wu:fj29h11 (Wu:fj29h11) in Danio rerio

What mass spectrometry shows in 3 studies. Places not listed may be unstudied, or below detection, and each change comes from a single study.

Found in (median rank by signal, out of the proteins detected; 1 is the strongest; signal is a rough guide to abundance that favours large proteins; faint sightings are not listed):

- sperm	no. 530 of 4700 (1 study)
- gastrointestinal tract	no. 360 of 1700 (1 study)
- PAC2 cells	no. 4000 of 6400 (1 study)

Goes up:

- day 14 (stationary phase) vs day 8 (exponential phase) — zebrafish PAC2 embryonic cell line cultured cells — 2.3x (n=4)
- day 18 (early stationary phase) vs day 7 (mid-exponential phase) — zebrafish PAC2 embryonic cell line cultured cells — 1.6x (n=3)